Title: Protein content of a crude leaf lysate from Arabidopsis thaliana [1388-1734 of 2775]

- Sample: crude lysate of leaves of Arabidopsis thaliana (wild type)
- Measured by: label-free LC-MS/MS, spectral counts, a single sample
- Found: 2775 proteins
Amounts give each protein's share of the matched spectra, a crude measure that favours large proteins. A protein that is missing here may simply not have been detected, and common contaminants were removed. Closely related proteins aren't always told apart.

rank	symbol	protein_name	abundance (%)
1388	ECT2	YTH domain-containing protein ECT2	0.014
1389	At2g20760	Clathrin light chain 1	0.014
1390	SKP1A	SKP1-like protein 1A	0.014
1391	CLPC2	Chaperone protein ClpC2, chloroplastic	0.014
1392	UGT78D2	Flavonol 3-O-glucosyltransferase	0.014
1393	RBG2	Glycine-rich RNA-binding protein 2, mitochondrial	0.014
1394	At5g56260	Putative 4-hydroxy-4-methyl-2-oxoglutarate aldolase 3	0.014
1395	MSRB1	Peptide methionine sulfoxide reductase B1, chloroplastic	0.014
1396	ASNAP2	Alpha-soluble NSF attachment protein 2	0.014
1397	At1g17220	Translation initiation factor IF-2, chloroplastic	0.014
1398	HSP70-14	Heat shock 70 kDa protein 14	0.014
1399	UGT74D1	UDP-glycosyltransferase 74D1	0.014
1400	At1g72880	AT1G72880 protein	0.014
1401	AOC2	Allene oxide cyclase 2, chloroplastic	0.014
1402	4CLL7	4-coumarate--CoA ligase-like 7	0.014
1403	At2g37500	Arginine biosynthesis bifunctional protein ArgJ, chloroplastic	0.014
1404	PTP1	Protein-tyrosine-phosphatase PTP1	0.014
1405	LHCB4.2	Chlorophyll a-b binding protein CP29.2, chloroplastic	0.014
1406	CINV1	Alkaline/neutral invertase CINV1	0.014
1407	TRN1	Transportin-1	0.014
1408	At3g28220	AT3g28220/T19D11_3	0.014
1409	CLC2	Clathrin light chain 2	0.014
1410	PSB28	Photosystem II reaction center PSB28 protein, chloroplastic	0.014
1411	PIN1	Peptidyl-prolyl cis-trans isomerase Pin1	0.014
1412	UREG	Urease accessory protein G	0.014
1413	FKBP18	Peptidyl-prolyl cis-trans isomerase FKBP18, chloroplastic	0.014
1414	AT4G38810.2	CALCIUM SENSOR	0.014
1415	PSP	Phosphoserine phosphatase, chloroplastic	0.014
1416	At5g64250	Uncharacterized protein	0.014
1417	SCP2	Sterol carrier protein 2	0.014
1418	HCF244	Protein HIGH CHLOROPHYLL FLUORESCENCE PHENOTYPE 244, chloroplastic	0.014
1419	LSF2	Phosphoglucan phosphatase LSF2, chloroplastic	0.014
1420	SCPL8	Serine carboxypeptidase-like 8	0.014
1421	APT3	Adenine phosphoribosyltransferase 3	0.014
1422	FHY1	Flavin mononucleotide hydrolase 1, chloroplatic	0.014
1423	PRF3	Profilin-3	0.014
1424	KIN14A	Kinesin-like protein KIN-14A	0.014
1425	PDF2.3	Defensin-like protein 1	0.014
1426	petD	Cytochrome b6-f complex subunit 4	0.014
1427	TIP2-1	Aquaporin TIP2-1	0.014
1428	At1g52670	biotin/lipoyl attachment domain containing 2, BCCP-Like Protein 1	0.014
1429	At4g24930	Thylakoid lumenal 17.9 kDa protein, chloroplastic	0.014
1430	At1g51650	ATP synthase subunit epsilon, mitochondrial	0.014
1431	At2g44310	(thale cress) hypothetical protein	0.014
1432	UBP13	Ubiquitin C-terminal hydrolase 13	0.014
1433	B''BETA	Serine/threonine protein phosphatase 2A regulatory subunit B''beta	0.014
1434	VCS	Enhancer of mRNA-decapping protein 4	0.014
1435	At2g32520	Alpha/beta-Hydrolases superfamily protein	0.014
1436	PFK5	ATP-dependent 6-phosphofructokinase 5, chloroplastic	0.014
1437	CYSD1	Bifunctional L-3-cyanoalanine synthase/cysteine synthase D1	0.014
1438	CSD3	Superoxide dismutase [Cu-Zn] 3	0.014
1439	RHM2	Trifunctional UDP-glucose 4,6-dehydratase/UDP-4-keto-6-deoxy-D-glucose 3,5-epimerase/UDP-4-keto-L-rhamnose-reductase RHM2	0.014
1440	CYSD2	Bifunctional L-3-cyanoalanine synthase/cysteine synthase D2	0.014
1441	At2g26210	Uncharacterized protein At2g26210	0.014
1442	At2g33255	Haloacid dehalogenase-like hydrolase domain-containing protein At2g33255	0.014
1443	FER4	Ferritin-4, chloroplastic	0.014
1444	At5g52840	Probable NADH dehydrogenase [ubiquinone] 1 alpha subcomplex subunit 5, mitochondrial	0.013
1445	At4g05090	Putative 3'(2'),5'-bisphosphate nucleotidase, mitochondrial	0.013
1446	At5g11420	BIIDXI-like protein At5g11420	0.013
1447	RPL35A	Large ribosomal subunit protein uL29z	0.013
1448	CML13	Probable calcium-binding protein CML13	0.013
1449	At3g16850	Polygalacturonase Clade F 5	0.013
1450	AT3G44100.1		0.013
1451	At1g70570	Anthranilate phosphoribosyltransferase	0.013
1452	RAD23C	Ubiquitin receptor RAD23c	0.013
1453	AT5G65760.1		0.013
1454	SDH5	Succinate dehydrogenase subunit 5, mitochondrial	0.013
1455	At5g65750	2-oxoglutarate dehydrogenase, E1 component	0.013
1456	BSD2	Protein BUNDLE SHEATH DEFECTIVE 2, chloroplastic	0.013
1457	NAD7	NADH dehydrogenase [ubiquinone] iron-sulfur protein 2	0.013
1458	PPD2	PsbP domain-containing protein 2, chloroplastic	0.013
1459	At1g07080	At1g07080/F10K1_15	0.013
1460	CER2	Protein ECERIFERUM 2	0.013
1461	FYPP3	Phytochrome-associated serine/threonine-protein phosphatase 3	0.013
1462	LSMT-L	[Fructose-bisphosphate aldolase]-lysine N-methyltransferase, chloroplastic	0.013
1463	VAMP721	Vesicle-associated membrane protein 721	0.013
1464	TL20.3	Thylakoid lumenal protein TL20.3, chloroplastic	0.013
1465	MENB	1,4-dihydroxy-2-naphthoyl-CoA synthase, peroxisomal	0.013
1466	At2g35010	Thioredoxin O1, mitochondrial	0.013
1467	PUR5	Phosphoribosylformylglycinamidine cyclo-ligase, chloroplastic	0.013
1468	At4g10320	Isoleucine--tRNA ligase, cytoplasmic	0.013
1469	RPS2A	Small ribosomal subunit protein uS5z	0.013
1470	At1g24360	3-oxoacyl-[acyl-carrier-protein] reductase, chloroplastic	0.013
1471	TIF3F1	Eukaryotic translation initiation factor 3 subunit F	0.013
1472	ACX4	Acyl-coenzyme A oxidase 4, peroxisomal	0.013
1473	GSTT1	Glutathione S-transferase T1	0.013
1474	PAL3	Phenylalanine ammonia-lyase 3	0.013
1475	At5g57040	Glyoxalase I-Like	0.013
1476	UGT79B2	UDP-glycosyltransferase 79B2	0.013
1477	RPL28	Large ribosomal subunit protein bL28c	0.013
1478	THA2	Probable low-specificity L-threonine aldolase 2	0.013
1479	PFP-BETA1	Pyrophosphate--fructose 6-phosphate 1-phosphotransferase subunit beta 1	0.013
1480	At4g34215	Probable carbohydrate esterase At4g34215	0.013
1481	At1g07750	AT1G07750 protein	0.013
1482	At2g22230	3-hydroxyacyl-[acyl-carrier-protein] dehydratase	0.013
1483	AT4G29260.1	Vegetative Storage Protein 3	0.013
1484	At3g12800	Peroxisomal 2,4-dienoyl-CoA reductase [(3E)-enoyl-CoA-producing]	0.013
1485	D14	Strigolactone esterase D14	0.013
1486	AT3G23760.1	Transferring glycosyl group transferase	0.013
1487	FRO1	NADH dehydrogenase [ubiquinone] iron-sulfur protein 4, mitochondrial	0.013
1488	SS3	Starch synthase 3, chloroplastic/amyloplastic	0.013
1489	At1g32160	At1g32160/F3C3_6	0.013
1490	ORP3C	Oxysterol-binding protein-related protein 3C	0.013
1491	RPL30C	Large ribosomal subunit protein eL30x	0.013
1492	At1g71500	PhotoSystem B protein 33, Light-harvesting-like 8	0.013
1493	PGDH2	D-3-phosphoglycerate dehydrogenase 2, chloroplastic	0.013
1494	GPP2	(DL)-glycerol-3-phosphatase 2	0.013
1495	At2g30170	Probable protein phosphatase 2C 26	0.013
1496	AIM1	Peroxisomal fatty acid beta-oxidation multifunctional protein AIM1	0.013
1497	SUMO2	Small ubiquitin-related modifier 2	0.013
1498	FLA7	Fasciclin-like arabinogalactan protein 7	0.013
1499	RPL36A	Large ribosomal subunit protein eL36z	0.013
1500	At5g08100	Isoaspartyl peptidase/L-asparaginase 1	0.013
1501	At1g55090	Glutamine-dependent NAD(+) synthetase	0.013
1502	NAGK	Acetylglutamate kinase, chloroplastic	0.013
1503	MFP2	Peroxisomal fatty acid beta-oxidation multifunctional protein MFP2	0.013
1504	QS	Quinolinate synthase, chloroplastic	0.013
1505	At2g25280	Protein MEMO1	0.013
1506	APR2	5'-adenylylsulfate reductase 2, chloroplastic	0.013
1507	LTD	Protein LHCP TRANSLOCATION DEFECT	0.013
1508	RPL13AA	Large ribosomal subunit protein uL13z	0.013
1509	ACLA-1	ATP-citrate synthase alpha chain protein 1	0.013
1510	DIM	Delta(24)-sterol reductase	0.012
1511	At5g39080	Uncharacterized protein	0.012
1512	GUN4	Tetrapyrrole-binding protein, chloroplastic	0.012
1513	At1g73110	Ribulose bisphosphate carboxylase/oxygenase activase, chloroplastic	0.012
1514	RPS15A	Small ribosomal subunit protein uS19u	0.012
1515	PME44	Probable pectinesterase/pectinesterase inhibitor 44	0.012
1516	At3g02760	Histidine--tRNA ligase, cytoplasmic	0.012
1517	SFR2	Galactolipid galactosyltransferase SFR2, chloroplastic	0.012
1518	REC2	Protein REDUCED CHLOROPLAST COVERAGE 2	0.012
1519	BGAL6	Beta-galactosidase 6	0.012
1520	At5g11770	NADH dehydrogenase [ubiquinone] iron-sulfur protein 7, mitochondrial	0.012
1521	RFS5	Probable galactinol--sucrose galactosyltransferase 5	0.012
1522	4CL1	4-coumarate--CoA ligase 1	0.012
1523	At2g47970	NPL4-like protein 2	0.012
1524	At5g47030	ATP synthase subunit delta', mitochondrial	0.012
1525	UAH	Ureidoglycolate hydrolase	0.012
1526	DDI1	Protein DNA-DAMAGE INDUCIBLE 1	0.012
1527	AHASS1	Acetolactate synthase small subunit 1, chloroplastic	0.012
1528	AT1G09850.1	xylem bark cysteine peptidase 3	0.012
1529	At4g00165	Putative lipid-binding protein At4g00165	0.012
1530	FSD1	Superoxide dismutase [Fe] 1, chloroplastic	0.012
1531	MES3	Methylesterase 3	0.012
1532	At3g12050	Uncharacterized protein At3g12050	0.012
1533	ENODL14	Early nodulin-like protein 14	0.012
1534	PDH-E1 BETA	Pyruvate dehydrogenase E1 component subunit beta-2, chloroplastic	0.012
1535	MRF3	MA3 DOMAIN-CONTAINING TRANSLATION REGULATORY FACTOR 3	0.012
1536	ITPK1	Inositol-tetrakisphosphate 1-kinase 1	0.012
1537	At1g07990	Uncharacterized protein At1g07990	0.012
1538	CPA	N-carbamoylputrescine amidase	0.012
1539	At1g29660	GDSL esterase/lipase At1g29660	0.012
1540	At1g19130	RmlC-like jelly roll fold protein	0.012
1541	MORF9	Multiple organellar RNA editing factor 9, chloroplastic	0.012
1542	CAT1	Catalase-1	0.012
1543	NSP5	Thiohydroximate-O-sulfate sulfur/sulfate-lyase (nitrile-forming) NSP5	0.012
1544	PUR7	Phosphoribosylaminoimidazole-succinocarboxamide synthase, chloroplastic	0.012
1545	CSN4	COP9 signalosome complex subunit 4	0.012
1546	CLPB4	Chaperone protein ClpB4, mitochondrial	0.012
1547	AT5G25757.1		0.012
1548	At3g19010	Fe2OG dioxygenase domain-containing protein	0.012
1549	rpl23-A	Large ribosomal subunit protein uL23cz/uL23cy	0.012
1550	FDC1	Ferredoxin C 1, chloroplastic	0.012
1551	FIP1	GEM-like protein 1	0.012
1552	RBSK	Ribokinase	0.012
1553	RGP1	UDP-arabinopyranose mutase 1	0.012
1554	At1g77060	Carboxyvinyl-carboxyphosphonate phosphorylmutase, chloroplastic	0.012
1555	At4g25900	glucose-6-phosphate 1-epimerase	0.012
1556	PSRP5	Large ribosomal subunit protein cL37	0.012
1557	SHM2	Serine hydroxymethyltransferase 2, mitochondrial	0.012
1558	LHCB2.4	Chlorophyll a-b binding protein 2.4, chloroplastic	0.012
1559	At3g11930	UspA domain-containing protein	0.012
1560	At3g56460	Enoyl reductase (ER) domain-containing protein	0.012
1561	ISA2	Isoamylase 2, chloroplastic	0.012
1562	MPK3	Mitogen-activated protein kinase 3	0.012
1563	At1g09490	NAD-dependent epimerase/dehydratase domain-containing protein	0.012
1564	At1g35420	Carboxymethylenebutenolidase homolog	0.012
1565	MRSA2	Peptide methionine sulfoxide reductase A2	0.012
1566	TIF3B1	Eukaryotic translation initiation factor 3 subunit B	0.012
1567	IBI1	Aspartate--tRNA ligase 2, cytoplasmic	0.012
1568	PEX11D	Peroxisomal membrane protein 11D	0.012
1569	At2g23820	5'-deoxynucleotidase	0.012
1570	VHA-B2	V-type proton ATPase subunit B2	0.011
1571	psbE	Cytochrome b559 subunit alpha	0.011
1572	UBC13	Ubiquitin-conjugating enzyme E2 13	0.011
1573	RPL17	Large ribosomal subunit protein bL17c	0.011
1574	CURT1A	Protein CURVATURE THYLAKOID 1A, chloroplastic	0.011
1575	At4g32940	Vacuolar-processing enzyme gamma-isozyme	0.011
1576	CYCLASE2	Cyclase-like protein 2	0.011
1577	GGPPS1	Heterodimeric geranylgeranyl pyrophosphate synthase large subunit 1, chloroplastic	0.011
1578	TTL	Uric acid degradation bifunctional protein TTL	0.011
1579	BCB	Blue copper protein	0.011
1580	At3g02740	Peptidase A1 domain-containing protein	0.011
1581	TUBA1	Tubulin alpha-1 chain	0.011
1582	UROS	Uroporphyrinogen-III synthase, chloroplastic	0.011
1583	BCCP1	Biotin carboxyl carrier protein of acetyl-CoA carboxylase 1, chloroplastic	0.011
1584	FER3	Ferritin-3, chloroplastic	0.011
1585	At1g24610	(thale cress) hypothetical protein	0.011
1586	PMK	Phosphomevalonate kinase, peroxisomal	0.011
1587	At3g07670	Rubisco methyltransferase family protein	0.011
1588	F3H	Naringenin,2-oxoglutarate 3-dioxygenase	0.011
1589	APX3	L-ascorbate peroxidase 3	0.011
1590	OVA9	Glutamine--tRNA ligase, cytoplasmic	0.011
1591	NMT1	Glycylpeptide N-tetradecanoyltransferase 1	0.011
1592	PUB1	Probable ubiquitin conjugation factor E4	0.011
1593	ABCC14	ABC transporter C family member 14	0.011
1594	GSTF12	Glutathione S-transferase F12	0.011
1595	VPS29	Vacuolar protein sorting-associated protein 29	0.011
1596	PBP1	PYK10-binding protein 1	0.011
1597	BGLU8	Beta-glucosidase 8	0.011
1598	At1g05350	Ubiquitin-like modifier-activating enzyme 5	0.011
1599	PDIL1-3	Protein disulfide isomerase-like 1-3	0.011
1600	PSL5	Probable glucan 1,3-alpha-glucosidase	0.011
1601	At5g67150	HXXXD-type acyl-transferase family protein	0.011
1602	NLP2	Deaminated glutathione amidase, chloroplastic/cytosolic	0.011
1603	ECH2	Enoyl-CoA hydratase 2, peroxisomal	0.011
1604	GGCT2;3	Gamma-glutamylcyclotransferase 2-3	0.011
1605	rps12-A	Small ribosomal subunit protein uS12cz/uS12cy	0.011
1606	RPS21B	Small ribosomal subunit protein eS21z	0.011
1607	RPS30A	Small ribosomal subunit protein eS30z/eS30y/eS30x	0.011
1608	RPS24B	Small ribosomal subunit protein eS24y	0.011
1609	At3g49470	Nascent polypeptide-associated complex subunit alpha-like protein 2	0.011
1610	PIP1-2	Aquaporin PIP1-2	0.011
1611	GSTU27	Glutathione S-transferase U27	0.011
1612	SKL2	Probable inactive shikimate kinase like 2, chloroplastic	0.011
1613	SOT11	Cytosolic sulfotransferase 11	0.011
1614	At4g20830	Berberine bridge enzyme-like 19	0.011
1615	SCPL29	Serine carboxypeptidase-like 29	0.011
1616	At5g38830	Cysteine--tRNA ligase 2, cytoplasmic	0.011
1617	At3g28760	3-dehydroquinate synthase	0.011
1618	At2g37020	Translin family protein	0.011
1619	AT5G63620.1	hexenal response 2	0.011
1620	AT5G44020.1		0.011
1621	AGAL1	Alpha-galactosidase 1	0.011
1622	EML	Embryogenesis-like protein	0.011
1623	PSAT1	Phosphoserine aminotransferase 1, chloroplastic	0.011
1624	RPS6B	Small ribosomal subunit protein eS6y	0.011
1625	At1g04170	eukaryotic translation initiation factor 2 gamma subunit	0.011
1626	TIF3H1	Eukaryotic translation initiation factor 3 subunit H	0.011
1627	GRXS17	Monothiol glutaredoxin-S17	0.011
1628	CPK3	Calcium-dependent protein kinase 3	0.011
1629	AT5G08540.1		0.011
1630	LOG8	Cytokinin riboside 5'-monophosphate phosphoribohydrolase LOG8	0.011
1631	TIF3K1	Eukaryotic translation initiation factor 3 subunit K	0.011
1632	At3g62110	Polygalacturonase Clade F 10	0.011
1633	XPO1	Protein EXPORTIN 1A	0.011
1634	RPS31	Small ribosomal subunit protein bTHXc	0.01
1635	FBA4	Fructose-bisphosphate aldolase 4, cytosolic	0.01
1636	NAP1;2	Nucleosome assembly protein 1;2	0.01
1637	PA200	Proteasome activator subunit 4	0.01
1638	At5g21060	Homoserine dehydrogenase	0.01
1639	HOZ	Non-canonical heme oxygenase HOZ, chloroplastic	0.01
1640	PYL1	Abscisic acid receptor PYL1	0.01
1641	AGD9	Probable ADP-ribosylation factor GTPase-activating protein AGD9	0.01
1642	KIN1	Stress-induced protein KIN1	0.01
1643	At5g09620	Octicosapeptide/Phox/Bem1p family protein	0.01
1644	UGT84A3	UDP-glycosyltransferase 84A3	0.01
1645	PUX5	Plant UBX domain-containing protein 5	0.01
1646	CYP83A1	Cytochrome P450 83A1	0.01
1647	DIT2-1	Dicarboxylate transporter 2.1, chloroplastic	0.01
1648	CRT2	Calreticulin-2	0.01
1649	At4g26910	Dihydrolipoyllysine-residue succinyltransferase component of 2-oxoglutarate dehydrogenase complex 2, mitochondrial	0.01
1650	petB	Cytochrome b6	0.01
1651	AT4G16450.1		0.01
1652	CYP26-2	Peptidyl-prolyl cis-trans isomerase CYP26-2, chloroplastic	0.01
1653	RPS3AB	Small ribosomal subunit protein eS1y	0.01
1654	At2g40660	Nucleic acid-binding, OB-fold-like protein	0.01
1655	VIK	Serine/threonine-protein kinase VIK	0.01
1656	At5g26710	Glutamate--tRNA ligase, cytoplasmic	0.01
1657	GH3.15	Indole-3-acetic acid-amido synthetase GH3.15	0.01
1658	ASA2	Anthranilate synthase alpha subunit 2, chloroplastic	0.01
1659	RIBA2	Monofunctional riboflavin biosynthesis protein RIBA 2, chloroplastic	0.01
1660	At1g27090	(thale cress) hypothetical protein	0.01
1661	At2g47710	Adenine nucleotide alpha hydrolases-like superfamily protein	0.01
1662	At5g23250	Succinate--CoA ligase [ADP-forming] subunit alpha-2, mitochondrial	0.01
1663	PLAT1	PLAT domain-containing protein 1	0.01
1664	LESV	Protein LIKE EARLY STARVATION, chloroplastic	0.01
1665	AT1G51400.1		0.01
1666	At5g12950	Proline-tRNA ligase (DUF1680)	0.01
1667	At4g34290	(thale cress) hypothetical protein	0.01
1668	RPS20A	Small ribosomal subunit protein uS10z/uS10x	0.01
1669	CYP19-4	Peptidyl-prolyl cis-trans isomerase CYP19-4	0.0097
1670	At3g54400	Peptidase A1 domain-containing protein	0.0097
1671	At3g50270	HXXXD-type acyl-transferase family protein	0.0097
1672	HAT	Zinc finger BED domain-containing protein DAYSLEEPER	0.0097
1673	SSU2	3-isopropylmalate dehydratase small subunit 2	0.0097
1674	UGT87A1	UDP-glycosyltransferase 87A1	0.0097
1675	At2g24580	Probable sarcosine oxidase	0.0097
1676	MLP28	MLP-like protein 28	0.0097
1677	AAO	L-ascorbate oxidase	0.0097
1678	RBP45A	Polyadenylate-binding protein RBP45A	0.0097
1679	DEGP5	Protease Do-like 5, chloroplastic	0.0097
1680	CTPA2	Carboxyl-terminal-processing peptidase 2, chloroplastic	0.0097
1681	At1g56580	SMALLER WITH VARIABLE BRANCHES	0.0097
1682	JMJ30	Lysine-specific demethylase JMJ30	0.0097
1683	PROC1	Pyrroline-5-carboxylate reductase	0.0097
1684	TOPP2	Serine/threonine-protein phosphatase PP1 isozyme 2	0.0097
1685	At3g21360	Clavaminate synthase-like protein At3g21360	0.0097
1686	COX5B-1	Cytochrome c oxidase subunit 5b-1, mitochondrial	0.0097
1687	CURT1B	Protein CURVATURE THYLAKOID 1B, chloroplastic	0.0097
1688	At3g11780	MD-2-related lipid recognition domain-containing protein / ML domain-containing protein	0.0097
1689	GRXS14	Monothiol glutaredoxin-S14, chloroplastic	0.0097
1690	IDH6	Isocitrate dehydrogenase [NAD] catalytic subunit 6, mitochondrial	0.0097
1691	PP2AB1	Serine/threonine protein phosphatase 2A 55 kDa regulatory subunit B alpha isoform	0.0097
1692	HEMA1	Glutamyl-tRNA reductase 1, chloroplastic	0.0097
1693	At1g69510	cAMP-regulated phosphoprotein 19-related protein	0.0097
1694	At2g02050	NADH dehydrogenase [ubiquinone] 1 beta subcomplex subunit 7	0.0097
1695	At5g66720	Probable protein phosphatase 2C 80	0.0097
1696	GATC	Glutamyl-tRNA(Gln) amidotransferase subunit C, chloroplastic/mitochondrial	0.0097
1697	HISN3	1-(5-phosphoribosyl)-5-[(5-phosphoribosylamino)methylideneamino] imidazole-4-carboxamide isomerase HISN3, chloroplastic	0.0097
1698	At4g13350	NSP (nuclear shuttle protein)-interacting GTPase	0.0097
1699	TFCA	Tubulin-folding cofactor A	0.0097
1700	PYR1	Abscisic acid receptor PYR1	0.0097
1701	At1g76020	Thioredoxin-like fold domain-containing protein	0.0097
1702	At1g49975	AT1G49975 protein	0.0097
1703	At5g66550	Maf-like protein	0.0097
1704	At4g30010	AT4g30010/F6G3_40	0.0097
1705	DAPB3	Dihydrodipicolinate reductase-like protein CRR1, chloroplastic	0.0097
1706	HSP90-6	Heat shock protein 90-6, mitochondrial	0.0097
1707	At2g36145	Expressed protein	0.0097
1708	IVD	Isovaleryl-CoA dehydrogenase, mitochondrial	0.0097
1709	CYP97B3	Cytochrome P450 97B3, chloroplastic	0.0097
1710	At4g34920	Phosphatidylinositol-specific phospholipase C X domain-containing protein	0.0097
1711	At5g04420	Acyl-CoA-binding domain-containing protein	0.0097
1712	PGL5	Probable 6-phosphogluconolactonase 5	0.0097
1713	ndhM	NAD(P)H-quinone oxidoreductase subunit M, chloroplastic	0.0092
1714	At3g15020	Malate dehydrogenase 2, mitochondrial	0.0092
1715	PHOS34	Universal stress protein PHOS34	0.0092
1716	PIP2-7	Aquaporin PIP2-7	0.0092
1717	BTF3	Basic transcription factor 3	0.0092
1718	INVE	Alkaline/neutral invertase E, chloroplastic	0.0092
1719	ISU1	Iron-sulfur cluster assembly protein 1	0.0092
1720	At3g56130	biotin/lipoyl attachment domain containing 1, BCCP-Like Protein 3	0.0092
1721	BASS2	Sodium/pyruvate cotransporter BASS2, chloroplastic	0.0092
1722	At2g20690	Riboflavin synthase	0.0092
1723	At1g09640	Probable elongation factor 1-gamma 1	0.0092
1724	RPL5B	Large ribosomal subunit protein uL18y	0.0092
1725	LQY1	Protein disulfide-isomerase LQY1, chloroplastic	0.0092
1726	CAM7	Calmodulin-7	0.0092
1727	IPK2b	Inositol polyphosphate multikinase beta	0.0092
1728	At1g75460	ATP-dependent protease La (LON) domain protein	0.0092
1729	CSD1	Superoxide dismutase [Cu-Zn] 1	0.0092
1730	PHOT1	Phototropin-1	0.0092
1731	At4g31140	Glucan endo-1,3-beta-glucosidase 5	0.0092
1732	LYM2	LysM domain-containing GPI-anchored protein 2	0.0092
1733	VPS32.1	Vacuolar protein sorting-associated protein 32 homolog 1	0.0092
1734	SGPP	Haloacid dehalogenase-like hydrolase domain-containing protein Sgpp	0.0092